Title: Streptococcus pneumoniae pgdA (Peptidoglycan GlcNAc deacetylase)

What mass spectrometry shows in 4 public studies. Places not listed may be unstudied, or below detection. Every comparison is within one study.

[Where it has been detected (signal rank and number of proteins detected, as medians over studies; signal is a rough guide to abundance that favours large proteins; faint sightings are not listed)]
- cultured cells; rank 390 of 1200 (2 studies, 220 to 550)

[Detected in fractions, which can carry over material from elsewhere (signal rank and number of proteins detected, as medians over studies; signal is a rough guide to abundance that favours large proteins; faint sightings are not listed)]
- cultured cells, extracellular vesicles; rank 58 of 660 (1 study)

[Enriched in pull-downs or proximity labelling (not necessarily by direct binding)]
- GpsB-FLAG pull-down vs untagged wild-type mock pull-down — anti-FLAG pull-downs from formaldehyde-crosslinked Streptococcus pneumoniae D39 cells grown in BHI medium — 130-fold (n=3)